Chlamydomonas reinhardtii Mg-protoporphyrin IX chelatase (CHLRE_06g306300v5)

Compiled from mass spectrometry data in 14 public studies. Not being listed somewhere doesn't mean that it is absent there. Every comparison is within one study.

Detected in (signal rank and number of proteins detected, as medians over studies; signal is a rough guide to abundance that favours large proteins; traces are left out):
  cultured cells	rank 160 of 2600 (11 studies, middle half 130 to 200)

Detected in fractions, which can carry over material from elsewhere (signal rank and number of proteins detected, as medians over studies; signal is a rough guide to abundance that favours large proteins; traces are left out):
  cultured cells, thylakoids	rank 110 of 2200 (1 study)
  cilia	rank 310 of 1100 (1 study)

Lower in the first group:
  Chlamydomonas reinhardtii CC-4349 cells grown photoautotrophically | very low CO2 (24 h) vs high CO2, in wild type | 2.8× (n=6)
  Chlamydomonas reinhardtii CC-4349 cells grown photoautotrophically | very low CO2 (24 h) vs high CO2, in CP12 deletion mutant | 1.9× (n=6)

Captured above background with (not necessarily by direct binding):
  anti-HA pull-downs of plastid ribosomes (uL5c-HA) from Chlamydomonas reinhardtii CC-1690 cells vs anti-HA pull-downs from Chlamydomonas reinhardtii CC-1690 cells without HA-tagged protein | uL5c-HA pull-down vs untagged control, both after 15 min at 40 °C | 5.8× (n=3)
  anti-HA pull-downs of plastid ribosomes (uL5c-HA) from Chlamydomonas reinhardtii CC-1690 cells vs anti-HA pull-downs from Chlamydomonas reinhardtii CC-1690 cells without HA-tagged protein | uL5c-HA pull-down vs untagged control, both after 180 min at 40 °C | 19× (n=3)